Title: ZMO0502 (Uncharacterized protein), Zymomonas mobilis

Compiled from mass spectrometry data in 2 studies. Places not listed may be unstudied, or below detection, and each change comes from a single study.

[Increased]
- 0.6 M ethanol vs untreated minimal medium [Zymomonas mobilis ZM4 cultures grown anaerobically]: 2.3-fold (n=3)

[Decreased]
- aerobic vs anaerobic growth, rich medium, growth phase [Zymomonas mobilis ZM4 cells grown in rich medium with glucose]: 1.6-fold (n=3)
- 100% hydrolysate vs minimal medium [Zymomonas mobilis ZM4 cultures grown anaerobically]: 2-fold (n=3)